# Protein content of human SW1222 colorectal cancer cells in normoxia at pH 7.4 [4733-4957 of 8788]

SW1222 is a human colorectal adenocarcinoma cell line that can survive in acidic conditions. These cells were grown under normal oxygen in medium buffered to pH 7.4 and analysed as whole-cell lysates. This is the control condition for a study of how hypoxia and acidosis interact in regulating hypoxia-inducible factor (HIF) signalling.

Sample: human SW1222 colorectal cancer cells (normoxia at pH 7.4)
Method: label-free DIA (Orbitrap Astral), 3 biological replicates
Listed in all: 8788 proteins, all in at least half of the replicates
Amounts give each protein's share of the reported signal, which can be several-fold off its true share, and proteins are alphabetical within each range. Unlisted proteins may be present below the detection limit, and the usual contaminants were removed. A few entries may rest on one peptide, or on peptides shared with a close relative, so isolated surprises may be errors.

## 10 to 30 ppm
{"Gene name": "AAK1", "Name": "AP2-associated protein kinase 1"}
{"Gene name": "AGPAT1", "Name": "1-acyl-sn-glycerol-3-phosphate acyltransferase alpha"}
{"Gene name": "AKAP10", "Name": "A-kinase anchor protein 10, mitochondrial"}
{"Gene name": "ANAPC5", "Name": "Anaphase-promoting complex subunit 5"}
{"Gene name": "ANKRD10", "Name": "Ankyrin repeat domain-containing protein 10"}
{"Gene name": "ARHGEF11", "Name": "Rho guanine nucleotide exchange factor 11"}
{"Gene name": "ASXL2", "Name": "Putative Polycomb group protein ASXL2"}
{"Gene name": "BRI3BP", "Name": "BRI3-binding protein"}
{"Gene name": "BRIP1", "Name": "Fanconi anemia group J protein"}
{"Gene name": "CA13", "Name": "Carbonic anhydrase 13"}
{"Gene name": "CALD1", "Name": "Caldesmon"}
{"Gene name": "CBR4", "Name": "3-oxoacyl-[acyl-carrier-protein] reductase"}
{"Gene name": "CC2D1B", "Name": "Coiled-coil and C2 domain-containing protein 1B"}
{"Gene name": "CENPA", "Name": "Histone H3-like centromeric protein A"}
{"Gene name": "CHPT1", "Name": "Cholinephosphotransferase 1"}
{"Gene name": "CIAO3", "Name": "Cytosolic iron-sulfur assembly component 3"}
{"Gene name": "CLMN", "Name": "Calmin"}
{"Gene name": "CTDSPL2", "Name": "CTD small phosphatase-like protein 2"}
{"Gene name": "CTSS", "Name": "Cathepsin S"}
{"Gene name": "CTTNBP2", "Name": "Cortactin-binding protein 2"}
{"Gene name": "CXXC1", "Name": "CXXC-type zinc finger protein 1"}
{"Gene name": "CYP2S1", "Name": "Cytochrome P450 2S1"}
{"Gene name": "DCDC2", "Name": "Doublecortin domain-containing protein 2"}
{"Gene name": "EEF2K", "Name": "Eukaryotic elongation factor 2 kinase"}
{"Gene name": "EPHB3", "Name": "Ephrin type-B receptor 3"}
{"Gene name": "FARP2", "Name": "FERM, ARHGEF and pleckstrin domain-containing protein 2"}
{"Gene name": "FTL", "Name": "Ferritin light chain"}
{"Gene name": "GCC1", "Name": "GRIP and coiled-coil domain-containing protein 1"}
{"Gene name": "GLMP", "Name": "Glycosylated lysosomal membrane protein"}
{"Gene name": "GMIP", "Name": "GEM-interacting protein"}
{"Gene name": "GSKIP", "Name": "GSK3B-interacting protein"}
{"Gene name": "HSF1", "Name": "Heat shock factor protein 1"}
{"Gene name": "HSP90AA4P", "Name": "Putative heat shock protein HSP 90-alpha A4"}
{"Gene name": "INTS12", "Name": "Integrator complex subunit 12"}
{"Gene name": "JPT1", "Name": "Jupiter microtubule associated homolog 1"}
{"Gene name": "KDM3A", "Name": "Lysine-specific demethylase 3A"}
{"Gene name": "LAMB2", "Name": "Laminin subunit beta-2"}
{"Gene name": "LRRC8D", "Name": "Volume-regulated anion channel subunit LRRC8D"}
{"Gene name": "MED8", "Name": "Mediator of RNA polymerase II transcription subunit 8"}
{"Gene name": "MNT", "Name": "Max-binding protein MNT"}
{"Gene name": "MRPS14", "Name": "Small ribosomal subunit protein uS14m"}
{"Gene name": "MVB12A", "Name": "Multivesicular body subunit 12A"}
{"Gene name": "NGRN", "Name": "Neugrin"}
{"Gene name": "NUDT15", "Name": "Nucleotide triphosphate diphosphatase NUDT15"}
{"Gene name": "PDE6D", "Name": "Retinal rod rhodopsin-sensitive cGMP 3',5'-cyclic phosphodiesterase subunit delta"}
{"Gene name": "PRTFDC1", "Name": "Phosphoribosyltransferase domain-containing protein 1"}
{"Gene name": "PSAP", "Name": "Prosaposin"}
{"Gene name": "PSMC3IP", "Name": "Homologous-pairing protein 2 homolog"}
{"Gene name": "PTP4A2", "Name": "Protein tyrosine phosphatase type IVA 2"}
{"Gene name": "R3HDM1", "Name": "R3H domain-containing protein 1"}
{"Gene name": "RAB19", "Name": "Ras-related protein Rab-19"}
{"Gene name": "RC3H1", "Name": "Roquin-1"}
{"Gene name": "RDH10", "Name": "Retinol dehydrogenase 10"}
{"Gene name": "RICTOR", "Name": "Rapamycin-insensitive companion of mTOR"}
{"Gene name": "SCAMP1", "Name": "Secretory carrier-associated membrane protein 1"}
{"Gene name": "SEC22A", "Name": "Vesicle-trafficking protein SEC22a"}
{"Gene name": "SLC25A22", "Name": "Mitochondrial glutamate carrier 1"}
{"Gene name": "SPRYD4", "Name": "SPRY domain-containing protein 4"}
{"Gene name": "TAP2", "Name": "Antigen peptide transporter 2"}
{"Gene name": "THBS1", "Name": "Thrombospondin-1"}
{"Gene name": "TIMMDC1", "Name": "Complex I assembly factor TIMMDC1, mitochondrial"}
{"Gene name": "TMEM68", "Name": "DGAT1/2-independent enzyme synthesizing storage lipids"}
{"Gene name": "TOM1", "Name": "Target of Myb1 membrane trafficking protein"}
{"Gene name": "TPRKB", "Name": "EKC/KEOPS complex subunit TPRKB"}
{"Gene name": "TTI2", "Name": "TELO2-interacting protein 2"}
{"Gene name": "UAP1L1", "Name": "UDP-N-acetylhexosamine pyrophosphorylase-like protein 1"}
{"Gene name": "UBP1", "Name": "Upstream-binding protein 1"}
{"Gene name": "URGCP", "Name": "Up-regulator of cell proliferation"}
{"Gene name": "ZFP62", "Name": "Zinc finger protein 62 homolog"}
{"Gene name": "ZG16B", "Name": "Pancreatic adenocarcinoma up-regulated factor"}
{"Gene name": "ZNF330", "Name": "Zinc finger protein 330"}
{"Gene name": "ZNF511", "Name": "Zinc finger protein 511"}

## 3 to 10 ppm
{"Gene": "ABL1", "Protein name": "Tyrosine-protein kinase ABL1"}
{"Gene": "ACAD10", "Protein name": "Acyl-CoA dehydrogenase family member 10"}
{"Gene": "ACADS", "Protein name": "Short-chain specific acyl-CoA dehydrogenase, mitochondrial"}
{"Gene": "ACTR3B", "Protein name": "Actin-related protein 3B"}
{"Gene": "ADAM15", "Protein name": "Disintegrin and metalloproteinase domain-containing protein 15"}
{"Gene": "ALG9", "Protein name": "Alpha-1,2-mannosyltransferase ALG9"}
{"Gene": "ARMC8", "Protein name": "Armadillo repeat-containing protein 8"}
{"Gene": "ARSL", "Protein name": "Arylsulfatase L"}
{"Gene": "ATG4B", "Protein name": "Cysteine protease ATG4B"}
{"Gene": "ATRIP", "Protein name": "ATR-interacting protein"}
{"Gene": "BCORL1", "Protein name": "BCL-6 corepressor-like protein 1"}
{"Gene": "BLOC1S1", "Protein name": "Biogenesis of lysosome-related organelles complex 1 subunit 1"}
{"Gene": "C15orf61", "Protein name": "Uncharacterized protein C15orf61"}
{"Gene": "CALM1/CALM2/CALM3", "Protein name": "Calmodulin-1"}
{"Gene": "CCDC9", "Protein name": "Coiled-coil domain-containing protein 9"}
{"Gene": "CD47", "Protein name": "Leukocyte surface antigen CD47"}
{"Gene": "CDC37L1", "Protein name": "Hsp90 co-chaperone Cdc37-like 1"}
{"Gene": "CDC42BPG", "Protein name": "Serine/threonine-protein kinase MRCK gamma"}
{"Gene": "CDK8", "Protein name": "Cyclin-dependent kinase 8"}
{"Gene": "COQ3", "Protein name": "Ubiquinone biosynthesis O-methyltransferase, mitochondrial"}
{"Gene": "COQ5", "Protein name": "2-methoxy-6-polyprenyl-1,4-benzoquinol methylase, mitochondrial"}
{"Gene": "COQ6", "Protein name": "Ubiquinone biosynthesis monooxygenase COQ6, mitochondrial"}
{"Gene": "CUEDC2", "Protein name": "CUE domain-containing protein 2"}
{"Gene": "CYB5R1", "Protein name": "NADH-cytochrome b5 reductase 1"}
{"Gene": "CYP20A1", "Protein name": "Cytochrome P450 20A1"}
{"Gene": "DDX55", "Protein name": "ATP-dependent RNA helicase DDX55"}
{"Gene": "DGKD", "Protein name": "Diacylglycerol kinase delta"}
{"Gene": "DGUOK", "Protein name": "Deoxyguanosine kinase, mitochondrial"}
{"Gene": "DHRS13", "Protein name": "Dehydrogenase/reductase SDR family member 13"}
{"Gene": "DMAC2", "Protein name": "Distal membrane-arm assembly complex protein 2"}
{"Gene": "DNAAF5", "Protein name": "Dynein axonemal assembly factor 5"}
{"Gene": "DNAJB2", "Protein name": "DnaJ homolog subfamily B member 2"}
{"Gene": "DYNLT3", "Protein name": "Dynein light chain Tctex-type 3"}
{"Gene": "EFR3A", "Protein name": "Protein EFR3 homolog A"}
{"Gene": "ELF3", "Protein name": "ETS-related transcription factor Elf-3"}
{"Gene": "ENDOD1", "Protein name": "Endonuclease domain-containing 1 protein"}
{"Gene": "EXOG", "Protein name": "Nuclease EXOG, mitochondrial"}
{"Gene": "FAM241B", "Protein name": "Protein FAM241B"}
{"Gene": "FBRSL1", "Protein name": "Fibrosin-1-like protein"}
{"Gene": "FBXL12", "Protein name": "F-box/LRR-repeat protein 12"}
{"Gene": "FGD6", "Protein name": "FYVE, RhoGEF and PH domain-containing protein 6"}
{"Gene": "FHL3", "Protein name": "Four and a half LIM domains protein 3"}
{"Gene": "FIG4", "Protein name": "Polyphosphoinositide phosphatase"}
{"Gene": "FUCA1", "Protein name": "Tissue alpha-L-fucosidase"}
{"Gene": "GALNS", "Protein name": "N-acetylgalactosamine-6-sulfatase"}
{"Gene": "GALNT10", "Protein name": "Polypeptide N-acetylgalactosaminyltransferase 10"}
{"Gene": "GRHL2", "Protein name": "Grainyhead-like protein 2 homolog"}
{"Gene": "GSTM4", "Protein name": "Glutathione S-transferase Mu 4"}
{"Gene": "HDHD2", "Protein name": "Haloacid dehalogenase-like hydrolase domain-containing protein 2"}
{"Gene": "HLCS", "Protein name": "Biotin--protein ligase"}
{"Gene": "INTS9", "Protein name": "Integrator complex subunit 9"}
{"Gene": "IQCB1", "Protein name": "IQ calmodulin-binding motif-containing protein 1"}
{"Gene": "IRS2", "Protein name": "Insulin receptor substrate 2"}
{"Gene": "ISG20L2", "Protein name": "Interferon-stimulated 20 kDa exonuclease-like 2"}
{"Gene": "ITM2C", "Protein name": "Integral membrane protein 2C"}
{"Gene": "ITPKC", "Protein name": "Inositol-trisphosphate 3-kinase C"}
{"Gene": "LENG8", "Protein name": "Leukocyte receptor cluster member 8"}
{"Gene": "LLPH", "Protein name": "Protein LLP homolog"}
{"Gene": "LSM5", "Protein name": "U6 snRNA-associated Sm-like protein LSm5"}
{"Gene": "MAN2A2", "Protein name": "Alpha-mannosidase 2x"}
{"Gene": "MAN2B2", "Protein name": "Epididymis-specific alpha-mannosidase"}
{"Gene": "MCM3AP", "Protein name": "Germinal-center associated nuclear protein"}
{"Gene": "MECP2", "Protein name": "Methyl-CpG-binding protein 2"}
{"Gene": "MED1", "Protein name": "Mediator of RNA polymerase II transcription subunit 1"}
{"Gene": "METTL2B", "Protein name": "tRNA N(3)-cytidine methyltransferase METTL2B"}
{"Gene": "METTL9", "Protein name": "Protein-L-histidine N-pros-methyltransferase"}
{"Gene": "MGAT2", "Protein name": "Alpha-1,6-mannosyl-glycoprotein 2-beta-N-acetylglucosaminyltransferase"}
{"Gene": "MIDEAS", "Protein name": "Mitotic deacetylase-associated SANT domain protein"}
{"Gene": "MIEN1", "Protein name": "Migration and invasion enhancer 1"}
{"Gene": "MLLT10", "Protein name": "Protein AF-10"}
{"Gene": "MPZL2", "Protein name": "Myelin protein zero-like protein 2"}
{"Gene": "MTARC2", "Protein name": "Mitochondrial amidoxime reducing component 2"}
{"Gene": "MTERF3", "Protein name": "Transcription termination factor 3, mitochondrial"}
{"Gene": "MTFR2", "Protein name": "Mitochondrial fission regulator 2"}
{"Gene": "NAB1", "Protein name": "NGFI-A-binding protein 1"}
{"Gene": "NAF1", "Protein name": "H/ACA ribonucleoprotein complex non-core subunit NAF1"}
{"Gene": "NCOA3", "Protein name": "Nuclear receptor coactivator 3"}
{"Gene": "NEK7", "Protein name": "Serine/threonine-protein kinase Nek7"}
{"Gene": "NFKBIE", "Protein name": "NF-kappa-B inhibitor epsilon"}
{"Gene": "NUDT16", "Protein name": "U8 snoRNA-decapping enzyme"}
{"Gene": "OAS3", "Protein name": "2'-5'-oligoadenylate synthase 3"}
{"Gene": "ODR4", "Protein name": "Protein odr-4 homolog"}
{"Gene": "OGFOD3", "Protein name": "2-oxoglutarate and iron-dependent oxygenase domain-containing protein 3"}
{"Gene": "OTUD5", "Protein name": "OTU domain-containing protein 5"}
{"Gene": "P4HTM", "Protein name": "Transmembrane prolyl 4-hydroxylase"}
{"Gene": "PARP10", "Protein name": "Protein mono-ADP-ribosyltransferase PARP10"}
{"Gene": "PARP2", "Protein name": "Poly [ADP-ribose] polymerase 2"}
{"Gene": "PATZ1", "Protein name": "POZ-, AT hook-, and zinc finger-containing protein 1"}
{"Gene": "PAXIP1", "Protein name": "PAX-interacting protein 1"}
{"Gene": "PCDH1", "Protein name": "Protocadherin-1"}
{"Gene": "PCNT", "Protein name": "Pericentrin"}
{"Gene": "PIAS1", "Protein name": "E3 SUMO-protein ligase PIAS1"}
{"Gene": "PINX1", "Protein name": "PIN2/TERF1-interacting telomerase inhibitor 1"}
{"Gene": "PLAU", "Protein name": "Urokinase-type plasminogen activator"}
{"Gene": "PLSCR1", "Protein name": "Phospholipid scramblase 1"}
{"Gene": "POLE3", "Protein name": "DNA polymerase epsilon subunit 3"}
{"Gene": "POLR3E", "Protein name": "DNA-directed RNA polymerase III subunit RPC5"}
{"Gene": "PREPL", "Protein name": "Prolyl endopeptidase-like"}
{"Gene": "PRKCH", "Protein name": "Protein kinase C eta type"}
{"Gene": "PSMF1", "Protein name": "Proteasome inhibitor PI31 subunit"}
{"Gene": "PTCD1", "Protein name": "Pentatricopeptide repeat-containing protein 1, mitochondrial"}
{"Gene": "PTPRB", "Protein name": "Receptor-type tyrosine-protein phosphatase beta"}
{"Gene": "PTRH1", "Protein name": "Peptidyl-tRNA hydrolase"}
{"Gene": "RAB27A", "Protein name": "Ras-related protein Rab-27A"}
{"Gene": "RBMS2", "Protein name": "RNA-binding motif, single-stranded-interacting protein 2"}
{"Gene": "RINT1", "Protein name": "RAD50-interacting protein 1"}
{"Gene": "RMND5A", "Protein name": "E3 ubiquitin-protein transferase RMND5A"}
{"Gene": "RNF149", "Protein name": "E3 ubiquitin-protein ligase RNF149"}
{"Gene": "RPS6KA4", "Protein name": "Ribosomal protein S6 kinase alpha-4"}
{"Gene": "RUSC1", "Protein name": "AP-4 complex accessory subunit RUSC1"}
{"Gene": "SECISBP2", "Protein name": "Selenocysteine insertion sequence-binding protein 2"}
{"Gene": "SFR1", "Protein name": "Swi5-dependent recombination DNA repair protein 1 homolog"}
{"Gene": "SFT2D2", "Protein name": "Vesicle transport protein SFT2B"}
{"Gene": "SIGIRR", "Protein name": "Single Ig IL-1-related receptor"}
{"Gene": "SLC39A6", "Protein name": "Zinc transporter ZIP6"}
{"Gene": "SLC44A2", "Protein name": "Choline transporter-like protein 2"}
{"Gene": "SMG6", "Protein name": "Telomerase-binding protein EST1A"}
{"Gene": "SPP2", "Protein name": "Secreted phosphoprotein 24"}
{"Gene": "STK39", "Protein name": "STE20/SPS1-related proline-alanine-rich protein kinase"}
{"Gene": "TAOK1", "Protein name": "Serine/threonine-protein kinase TAO1"}
{"Gene": "TAOK3", "Protein name": "Serine/threonine-protein kinase TAO3"}
{"Gene": "TBC1D22A", "Protein name": "TBC1 domain family member 22A"}
{"Gene": "TBC1D2B", "Protein name": "TBC1 domain family member 2B"}
{"Gene": "TDRD3", "Protein name": "Tudor domain-containing protein 3"}
{"Gene": "TMEM102", "Protein name": "Transmembrane protein 102"}
{"Gene": "TMLHE", "Protein name": "Trimethyllysine dioxygenase, mitochondrial"}
{"Gene": "TMUB1", "Protein name": "Transmembrane and ubiquitin-like domain-containing protein 1"}
{"Gene": "TNRC6A", "Protein name": "Trinucleotide repeat-containing gene 6A protein"}
{"Gene": "TOP3B", "Protein name": "DNA topoisomerase 3-beta-1"}
{"Gene": "TOPBP1", "Protein name": "DNA topoisomerase 2-binding protein 1"}
{"Gene": "TP53I11", "Protein name": "Tumor protein p53-inducible protein 11"}
{"Gene": "TRMU", "Protein name": "Mitochondrial tRNA-specific 2-thiouridylase 1"}
{"Gene": "TSC2", "Protein name": "Tuberin"}
{"Gene": "TTC13", "Protein name": "Tetratricopeptide repeat protein 13"}
{"Gene": "TYMS", "Protein name": "Thymidylate synthase"}
{"Gene": "UBN2", "Protein name": "Ubinuclein-2"}
{"Gene": "USP4", "Protein name": "Ubiquitin carboxyl-terminal hydrolase 4"}
{"Gene": "USP54", "Protein name": "Ubiquitin carboxyl-terminal hydrolase 54"}
{"Gene": "USP6NL", "Protein name": "USP6 N-terminal-like protein"}
{"Gene": "VILL", "Protein name": "Villin-like protein"}
{"Gene": "VPS33A", "Protein name": "Vacuolar protein sorting-associated protein 33A"}
{"Gene": "WDR13", "Protein name": "WD repeat-containing protein 13"}
{"Gene": "WDR26", "Protein name": "WD repeat-containing protein 26"}
{"Gene": "WDR44", "Protein name": "WD repeat-containing protein 44"}
{"Gene": "WDR89", "Protein name": "WD repeat-containing protein 89"}
{"Gene": "WNK2", "Protein name": "Serine/threonine-protein kinase WNK2"}
{"Gene": "WWC1", "Protein name": "Protein KIBRA"}
{"Gene": "YKT6", "Protein name": "Synaptobrevin homolog YKT6"}
{"Gene": "ZC3H7B", "Protein name": "Zinc finger CCCH domain-containing protein 7B"}
{"Gene": "ZCCHC2", "Protein name": "Zinc finger CCHC domain-containing protein 2"}
{"Gene": "ZNF318", "Protein name": "Zinc finger protein 318"}
{"Gene": "ZNF823", "Protein name": "Zinc finger protein 823"}
{"Gene": "ZNRF2", "Protein name": "E3 ubiquitin-protein ligase ZNRF2"}